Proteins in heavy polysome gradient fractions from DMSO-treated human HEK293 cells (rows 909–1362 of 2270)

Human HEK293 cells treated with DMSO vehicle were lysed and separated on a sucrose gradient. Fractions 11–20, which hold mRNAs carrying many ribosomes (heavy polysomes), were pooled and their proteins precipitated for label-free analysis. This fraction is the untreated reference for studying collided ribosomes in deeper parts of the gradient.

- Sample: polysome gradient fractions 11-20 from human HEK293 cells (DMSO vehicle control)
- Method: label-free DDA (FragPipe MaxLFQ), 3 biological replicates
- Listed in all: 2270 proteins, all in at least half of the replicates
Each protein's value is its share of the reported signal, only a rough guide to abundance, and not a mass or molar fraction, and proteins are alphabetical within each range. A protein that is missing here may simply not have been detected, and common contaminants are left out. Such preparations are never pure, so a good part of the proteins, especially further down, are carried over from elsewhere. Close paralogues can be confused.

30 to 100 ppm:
AATF: annotated in: nucleus and nucleolus; ABCF1: annotated in: cytoplasm and nucleus; ABCF2; ABHD16A: annotated in: membrane; ACLY: annotated in: cytoplasm and cytosol; ACOT9: annotated in: mitochondrion; ACTR1A: annotated in: cytoplasm and cytoskeleton; ACTR6: annotated in: cytoplasm and cytoskeleton; ACTR8: annotated in: nucleus and chromosome; ADRM1: annotated in: cytoplasm and nucleus; AGK: annotated in: mitochondrion; AGO2: annotated in: cytoplasm and p-body.
AGPAT5: annotated in: endoplasmic reticulum and nucleus; AGRN: annotated in: secreted and extracellular space; AHCY: annotated in: cytoplasm and melanosome; AK4: annotated in: mitochondrion; AKAP1: annotated in: mitochondrion; AKAP13: annotated in: cytoplasm and cytosol; AMOT: annotated in: cell junction and tight junction; ANXA2: annotated in: secreted and extracellular space; ANXA5; AP1B1: annotated in: Golgi and cytoplasmic vesicle; AP2A1: annotated in: cell membrane and membrane; AP2A2: annotated in: cell membrane and membrane.
AP3M1: annotated in: Golgi and cytoplasmic vesicle membrane; AP3S1: annotated in: Golgi and cytoplasmic vesicle membrane; ARFGEF1: annotated in: cytoplasm and perinuclear region; ARHGEF1: annotated in: cytoplasm and membrane; ARID1B: annotated in: nucleus; ARID2: annotated in: nucleus; ARL6IP5: annotated in: endoplasmic reticulum and cell membrane; ARMCX2: annotated in: mitochondrion; ARVCF: annotated in: cell junction and adherens junction; ASH1L: annotated in: nucleus and cell junction; ASPM: annotated in: cytoplasm and cytoskeleton; ATAD1: annotated in: mitochondrion and peroxisome.
ATAD2: annotated in: nucleus; ATM: annotated in: nucleus and cytoplasmic vesicle; ATP5PO: annotated in: mitochondrion; ATP6V0A1: annotated in: cytoplasmic vesicle and clathrin-coated vesicle membrane; ATP6V0D1: annotated in: membrane and lysosome; ATP6V1D: annotated in: membrane and cytoplasmic vesicle; ATP9A: annotated in: early endosome membrane and recycling endosome membrane; ATR: annotated in: nucleus and chromosome; AURKA: annotated in: cytoplasm and cytoskeleton; AURKB: annotated in: nucleus and chromosome; B3GALT6: annotated in: Golgi; BAG2.
BAZ2A: annotated in: nucleus and nucleolus; BTAF1: annotated in: nucleus; C1QBP: annotated in: mitochondrion and nucleus; CAMSAP3: annotated in: cytoplasm and cytoskeleton; CANX: annotated in: endoplasmic reticulum and mitochondrion; CAPRIN1: annotated in: cytoplasm and cytoplasmic ribonucleoprotein granule; CARMIL1: annotated in: cytoplasm and cytoskeleton; CAT: annotated in: peroxisome; CBX4: annotated in: nucleus; CBX6: annotated in: nucleus and chromosome; CCAR2: annotated in: nucleus and cytoplasm; CCT2: annotated in: cytoplasm.
CCT6A: annotated in: cytoplasm; CCT8: annotated in: cytoplasm and cytoskeleton; CDC20: annotated in: cytoplasm and cytoskeleton; CDC23; CDC27: annotated in: nucleus and cytoplasm; CDC45: annotated in: nucleus and chromosome; CDK5RAP2: annotated in: cytoplasm and cytoskeleton; CEBPZ: annotated in: nucleus; CENPE: annotated in: chromosome and centromere; CENPV: annotated in: chromosome and centromere; CEP104: annotated in: cell projection and cilium; CEP290: annotated in: cytoplasm and cytoskeleton.
CEP95: annotated in: cytoplasm and cytoskeleton; CERS1: annotated in: endoplasmic reticulum; CHAMP1: annotated in: nucleus and chromosome; CHD3: annotated in: nucleus and pml body; CHD8: annotated in: nucleus; CLASP1: annotated in: cytoplasm and cytoskeleton; CLPTM1L: annotated in: endoplasmic reticulum; CLPX: annotated in: mitochondrion; CNOT10: annotated in: cytoplasm and nucleus; CNOT7: annotated in: nucleus and cytoplasm; COG1: annotated in: Golgi; COG3: annotated in: Golgi.
COQ5: annotated in: mitochondrion; CS: annotated in: mitochondrion; CSNK2A1: annotated in: nucleus; CSTF2: annotated in: nucleus; CTNNA1: annotated in: cytoplasm and cytoskeleton; CTR9: annotated in: nucleus; CTSA: annotated in: lysosome; CTTN: annotated in: cytoplasm and cytoskeleton; DCTN1: annotated in: cytoplasm and cytoskeleton; DDX18: annotated in: nucleus and nucleolus; DDX42: annotated in: cytoplasm and nucleus; DDX55: annotated in: nucleus and nucleoplasm.
DDX56: annotated in: nucleus and nucleolus; DDX6: annotated in: cytoplasm and p-body; DHX37: annotated in: nucleus and nucleolus; DNAJB12: annotated in: endoplasmic reticulum and nucleus; DNAJC11: annotated in: mitochondrion; DNAJC14: annotated in: endoplasmic reticulum; DNAJC7: annotated in: cytoplasm and nucleus; DTWD2: annotated in: cytoplasm and nucleus; ECHDC1: annotated in: cytoplasm and cytosol; ECI1: annotated in: mitochondrion; EEF1B2; EEFSEC: annotated in: cytoplasm and nucleus.
EHD1: annotated in: recycling endosome membrane and early endosome membrane; EIF2AK2: annotated in: cytoplasm and nucleus; EIF2AK4: annotated in: cytoplasm; EIF2S1: annotated in: cytoplasm and stress granule; EIF3F: annotated in: cytoplasm; EIF3K: annotated in: nucleus and cytoplasm; EIF3L: annotated in: cytoplasm; EIF4H: annotated in: cytoplasm and perinuclear region; ELOVL1: annotated in: endoplasmic reticulum; EMD: annotated in: nucleus; EPB41L2: annotated in: cytoplasm and cytoskeleton; ERH: annotated in: nucleus.
ETF1: annotated in: cytoplasm; EXOC1: annotated in: midbody and midbody ring; EXOC2: annotated in: midbody and midbody ring; EXOC4: annotated in: midbody and midbody ring; EXOC5: annotated in: cytoplasm and midbody; EZH2: annotated in: nucleus; FADS1: annotated in: endoplasmic reticulum and mitochondrion; FAF2: annotated in: cytoplasm and lipid droplet; FAM133A; FAM83H: annotated in: cytoplasm and cytoskeleton; FAM98A; FANCA: annotated in: nucleus and cytoplasm.
FAR1: annotated in: peroxisome; FASTKD2: annotated in: mitochondrion; FASTKD5: annotated in: mitochondrion; FEN1: annotated in: nucleus and nucleolus; FIP1L1: annotated in: nucleus; FKBP4: annotated in: cytoplasm and cytosol; FMNL3: annotated in: cytoplasm and cell membrane; FOXG1: annotated in: nucleus; FOXK2: annotated in: nucleus and cytoplasm; FRG1: annotated in: nucleus and cajal body; FRYL; G3BP2: annotated in: cytoplasm and stress granule.
GANAB: annotated in: endoplasmic reticulum and Golgi; GBF1: annotated in: Golgi and endoplasmic reticulum; GEMIN8: annotated in: nucleus and gem; GGCX: annotated in: endoplasmic reticulum; GLB1: annotated in: lysosome and cytoplasm; GLMN; GLUD1: annotated in: mitochondrion and endoplasmic reticulum; GPC1: annotated in: cell membrane and endosome; GPI: annotated in: cytoplasm and secreted; GSTK1: annotated in: peroxisome; GSTP1: annotated in: cytoplasm and mitochondrion; GTF3C2: annotated in: nucleus.
GTF3C3: annotated in: nucleus; GTF3C4: annotated in: nucleus; GTF3C5: annotated in: nucleus; GULP1: annotated in: cytoplasm; HACD2: annotated in: endoplasmic reticulum; HASPIN: annotated in: nucleus and chromosome; HDAC2: annotated in: nucleus and cytoplasm; HERC1: annotated in: membrane and cytoplasm; HK1: annotated in: mitochondrion and cytoplasm; HLA-C: annotated in: cell membrane and endoplasmic reticulum; HNRNPAB: annotated in: nucleus and cytoplasm; HNRNPF: annotated in: nucleus and nucleoplasm.
HNRNPL: annotated in: nucleus and nucleoplasm; HOXD13: annotated in: nucleus; HS2ST1: annotated in: Golgi; HSD17B12: annotated in: endoplasmic reticulum; HSDL2: annotated in: peroxisome and mitochondrion; IARS2: annotated in: mitochondrion; ICMT: annotated in: endoplasmic reticulum; IDH3B: annotated in: mitochondrion; IGF2BP2: annotated in: nucleus and cytoplasm; IK: annotated in: nucleus and nucleoplasm; INTS7: annotated in: nucleus and chromosome; IPO4: annotated in: cytoplasm and nucleus.
IPO5: annotated in: cytoplasm and nucleus; IPO7: annotated in: cytoplasm and nucleus; IPO8: annotated in: cytoplasm and nucleus; IQGAP3; IRF2BP1: annotated in: nucleus; ITPR1: annotated in: endoplasmic reticulum and cytoplasmic vesicle; ITPR2: annotated in: endoplasmic reticulum and cytoplasmic vesicle; JUN: annotated in: nucleus; KDM3B: annotated in: nucleus; KIDINS220: annotated in: membrane and late endosome; L1RE1: annotated in: nucleus and nucleolus; LAMTOR5: annotated in: lysosome and cytoplasm.
LARP4B: annotated in: cytoplasm and cytosol; LEMD2: annotated in: nucleus and cytoplasm; LGALS3BP: annotated in: secreted and extracellular space; LIPE: annotated in: cell membrane and membrane; LMNA: annotated in: nucleus and nucleoplasm; LMNB2: annotated in: nucleus; LNPK: annotated in: endoplasmic reticulum; LONP1: annotated in: mitochondrion; LRRC59: annotated in: microsome membrane and endoplasmic reticulum; LSG1: annotated in: cytoplasm and endoplasmic reticulum; LSM14A: annotated in: cytoplasm and p-body; LTA4H: annotated in: cytoplasm.
LTV1: annotated in: cytoplasm; MAGOHB: annotated in: nucleus; MAP3K4: annotated in: cytoplasm and perinuclear region; MAPKAP1: annotated in: cell membrane and endoplasmic reticulum; MAPRE1: annotated in: cytoplasm and cytoskeleton; MBD3: annotated in: nucleus and chromosome; MCM3: annotated in: nucleus and chromosome; MCM3AP: annotated in: nucleus and nuclear pore complex; MCM4: annotated in: nucleus and chromosome; MCM5: annotated in: nucleus and chromosome; MDH2: annotated in: mitochondrion; MELK: annotated in: cell membrane.
METTL13: annotated in: cytoplasm and nucleus; METTL18: annotated in: cytoplasm and cytosol; MFN2: annotated in: mitochondrion; MIOS: annotated in: lysosome; MLF2: annotated in: cytoplasm and nucleus; MRPL1: annotated in: mitochondrion; MRPL10: annotated in: mitochondrion; MRPL18: annotated in: mitochondrion; MRPL21: annotated in: mitochondrion; MRPL23: annotated in: mitochondrion; MRPL43: annotated in: mitochondrion; MRPL50: annotated in: mitochondrion.
MRPS16: annotated in: mitochondrion; MRPS17: annotated in: mitochondrion; MRPS18B: annotated in: mitochondrion; MRPS27: annotated in: cytoplasm and mitochondrion; MRPS34: annotated in: mitochondrion; MRPS35: annotated in: mitochondrion; MTF2: annotated in: nucleus; MTHFD1: annotated in: cytoplasm; MTX1: annotated in: membrane and mitochondrion; MTX2: annotated in: mitochondrion; MTX3: annotated in: mitochondrion; MYEF2: annotated in: nucleus.
MYH10: annotated in: cell projection and lamellipodium; NAA10: annotated in: cytoplasm and nucleus; NAP1L4: annotated in: nucleus and cytoplasm; NCAPH2: annotated in: nucleus and chromosome; NCBP1: annotated in: nucleus and cytoplasm; NCLN: annotated in: endoplasmic reticulum; NDUFA4: annotated in: mitochondrion; NDUFA9: annotated in: mitochondrion; NDUFV3: annotated in: mitochondrion; NECTIN3-AS1; NEDD4L: annotated in: cytoplasm and Golgi; NEK7: annotated in: nucleus and cytoplasm.
NMD3: annotated in: cytoplasm and nucleus; NSF: annotated in: cytoplasm; NSUN5: annotated in: nucleus and nucleolus; NTPCR; NUP153: annotated in: nucleus and nuclear pore complex; NUP88: annotated in: nucleus and nuclear pore complex; ORC3: annotated in: nucleus and chromosome; ORC4: annotated in: nucleus; OSBPL3: annotated in: endoplasmic reticulum and cytoplasm; P4HB: annotated in: endoplasmic reticulum and melanosome; PA2G4: annotated in: cytoplasm and nucleus; PADI2: annotated in: cytoplasm.
PAK2: annotated in: cytoplasm and nucleus; PARK7: annotated in: cell membrane and cytoplasm; PCID2: annotated in: cytoplasm and nucleus; PCNA: annotated in: nucleus; PDHX: annotated in: mitochondrion; PDS5B: annotated in: nucleus; PEX11B: annotated in: peroxisome; PFKL: annotated in: cytoplasm; PFKM: annotated in: cytoplasm; PFKP: annotated in: cytoplasm; PFN1: annotated in: cytoplasm and cytoskeleton; PGAM1.
PHKA1: annotated in: cell membrane; PIK3R4: annotated in: late endosome and cytoplasmic vesicle; PKP3: annotated in: nucleus and cell junction; PLOD1: annotated in: rough endoplasmic reticulum membrane; PLPP6: annotated in: endoplasmic reticulum and nucleus; POLE: annotated in: nucleus; POLR1E: annotated in: nucleus and nucleolus; POLR2A: annotated in: nucleus and cytoplasm; POLR2B: annotated in: nucleus; POLRMT: annotated in: mitochondrion; PPHLN1: annotated in: nucleus and cytoplasm; PPM1G: annotated in: cytoplasm and membrane.
PPP2R5D: annotated in: cytoplasm and nucleus; PRDX2: annotated in: cytoplasm; PRKAA1: annotated in: cytoplasm and nucleus; PRKCSH: annotated in: endoplasmic reticulum; PRORP: annotated in: mitochondrion; PRPF31: annotated in: nucleus and cajal body; PRPF4: annotated in: nucleus; PRR11: annotated in: cytoplasm and nucleus; PRRC2C: annotated in: cytoplasm and stress granule; PSMA5: annotated in: cytoplasm and nucleus; PSMA6: annotated in: cytoplasm and nucleus; PSMA7: annotated in: cytoplasm and nucleus.
PSMB4: annotated in: cytoplasm and nucleus; PSMC1: annotated in: cytoplasm and nucleus; PSMC3: annotated in: cytoplasm and nucleus; PSMC4: annotated in: cytoplasm and nucleus; PSMC6: annotated in: cytoplasm and nucleus; PSMD4; PTCD1: annotated in: mitochondrion; PTGES3: annotated in: cytoplasm; PTPN13: annotated in: cytoplasm and cytoskeleton; PURA: annotated in: nucleus; PWWP2A: annotated in: nucleus; PWWP3A: annotated in: nucleus.
RAB1C: annotated in: membrane and cytoplasm; RAD21: annotated in: nucleus and chromosome; RANGAP1: annotated in: cytoplasm and nucleus; RARS2: annotated in: mitochondrion; RBBP7: annotated in: nucleus; RBM25: annotated in: nucleus and cytoplasm; RCL1: annotated in: nucleus and nucleolus; RECQL4: annotated in: cytoplasm and nucleus; RFC3: annotated in: nucleus; RIOK2: annotated in: cytoplasm; RNF2: annotated in: nucleus and cytoplasm; RPAP1: annotated in: nucleus.
RPF2: annotated in: nucleus and nucleolus; RPN2: annotated in: endoplasmic reticulum; RPS19BP1: annotated in: nucleus and nucleolus; RPUSD3: annotated in: mitochondrion; RRM2: annotated in: cytoplasm and nucleus; RRP15; RRP8: annotated in: nucleus and nucleolus; RTN3: annotated in: endoplasmic reticulum and Golgi; RTN4: annotated in: endoplasmic reticulum and cell membrane; S100A9: annotated in: secreted and cytoplasm; SACS: annotated in: cytoplasm; SAV1: annotated in: nucleus and cytoplasm.
SCFD1: annotated in: cytoplasm and endoplasmic reticulum; SCYL1: annotated in: cytoplasm and cytoskeleton; SDC4: annotated in: membrane and secreted; SDF2L1: annotated in: endoplasmic reticulum; SEC63: annotated in: endoplasmic reticulum; SECISBP2: annotated in: nucleus and mitochondrion; SEMG2: annotated in: secreted; SENP5: annotated in: nucleus and nucleolus; SEPTIN2: annotated in: cytoplasm and cytoskeleton; SESN2: annotated in: cytoplasm; SF3A3: annotated in: nucleus; SFXN2: annotated in: mitochondrion.
SFXN4: annotated in: mitochondrion; SIK3: annotated in: cytoplasm; SKA1: annotated in: cytoplasm and cytoskeleton; SLC12A2: annotated in: basolateral cell membrane; SLC25A1: annotated in: mitochondrion; SLC27A4: annotated in: endoplasmic reticulum; SLIT2: annotated in: secreted; SLX9: annotated in: nucleus and nucleolus; SMAD5: annotated in: cytoplasm and nucleus; SMARCAL1: annotated in: nucleus; SMG9; SNIP1: annotated in: nucleus.
SNRPB2: annotated in: nucleus; SNRPD2: annotated in: cytoplasm and cytosol; SOD1: annotated in: cytoplasm and nucleus; SORD: annotated in: mitochondrion and cell projection; SPEN: annotated in: nucleus; SPRYD3; SPTLC1: annotated in: endoplasmic reticulum; SRP68: annotated in: cytoplasm and nucleus; SRSF3: annotated in: nucleus and cytoplasm; SRSF7: annotated in: nucleus and cytoplasm; SSBP1: annotated in: mitochondrion; SSRP1: annotated in: nucleus and nucleolus.
STAT3: annotated in: cytoplasm and nucleus; STIP1: annotated in: cytoplasm and nucleus; STOM: annotated in: cell membrane and cytoplasm; SULT1A1: annotated in: cytoplasm; SUMO1: annotated in: nucleus and cytoplasm; SUN2: annotated in: nucleus and endosome membrane; SURF6: annotated in: nucleus and nucleoplasm; SYMPK: annotated in: cytoplasm and cytoskeleton; SYNCRIP: annotated in: cytoplasm and microsome; TAF15: annotated in: nucleus and cytoplasm; TAF6L: annotated in: nucleus; TARBP1.
TELO2: annotated in: cytoplasm and membrane; TFRC: annotated in: cell membrane and melanosome; THAP11: annotated in: nucleus and cytoplasm; THEM6: annotated in: secreted; THUMPD1; THUMPD3: annotated in: cytoplasm; TIMELESS: annotated in: nucleus and chromosome; TIMM23: annotated in: mitochondrion; TMEM126A: annotated in: mitochondrion; TMEM131: annotated in: membrane; TMEM214: annotated in: endoplasmic reticulum; TMEM43: annotated in: endoplasmic reticulum and nucleus.
TOE1: annotated in: nucleus and nucleolus; TOMM22: annotated in: mitochondrion; TOMM40: annotated in: mitochondrion; TPP2: annotated in: cytoplasm and nucleus; TRA2A: annotated in: nucleus; TRMT1L: annotated in: nucleus and nucleolus; TRMU: annotated in: mitochondrion; TRPM7: annotated in: cell membrane and cytoplasmic vesicle membrane; TTC21B: annotated in: cytoplasm and cytoskeleton; TTF1: annotated in: nucleus and nucleolus; TTLL4: annotated in: cytoplasm and cell projection; TUBB2A: annotated in: cytoplasm and cytoskeleton.
TUBGCP3: annotated in: cytoplasm and cytoskeleton; TUBGCP6: annotated in: cytoplasm and cytoskeleton; TUT7: annotated in: cytoplasm; UBA1: annotated in: cytoplasm and mitochondrion; UBE3C; UCHL1: annotated in: cytoplasm and endoplasmic reticulum; UFL1: annotated in: endoplasmic reticulum and cytoplasm; UQCRC1: annotated in: mitochondrion; USP30: annotated in: mitochondrion; UTP15: annotated in: nucleus and nucleolus; UTP20: annotated in: nucleus and nucleolus; UTP23: annotated in: nucleus and nucleolus.
UTRN: annotated in: postsynaptic cell membrane and cytoplasm; VAC14: annotated in: endosome membrane and microsome membrane; VAPA: annotated in: endoplasmic reticulum and cell membrane; VAPB: annotated in: endoplasmic reticulum; VARS1; VIPAS39: annotated in: cytoplasm and cytoplasmic vesicle; VPS16: annotated in: late endosome membrane and lysosome; VPS33A: annotated in: cytoplasmic vesicle and late endosome membrane; VPS33B: annotated in: late endosome membrane and lysosome; VPS4B: annotated in: late endosome membrane; VPS52: annotated in: Golgi and endosome membrane; VPS53: annotated in: Golgi and endosome membrane.
VRK1: annotated in: nucleus and cytoplasm; WAPL: annotated in: nucleus and chromosome; WBP11: annotated in: nucleus and cytoplasm; WDFY3: annotated in: nucleus and cytoplasm; WDR24: annotated in: lysosome; WDR6: annotated in: cytoplasm; YEATS2: annotated in: nucleus; YME1L1: annotated in: mitochondrion; YTHDF1: annotated in: cytoplasm and p-body; ZCCHC10; ZFR: annotated in: nucleus and cytoplasm; ZMYM3: annotated in: nucleus.
ZNF22: annotated in: nucleus; ZNF512B: annotated in: nucleus; ZNF592: annotated in: nucleus; ZNF644: annotated in: nucleus; ZNF689: annotated in: nucleus; ZNF724: annotated in: nucleus; ZNF770: annotated in: nucleus; ZZEF1.

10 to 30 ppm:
FLNB: annotated in: cytoplasm and cell cortex; PSMA4: annotated in: cytoplasm and nucleus.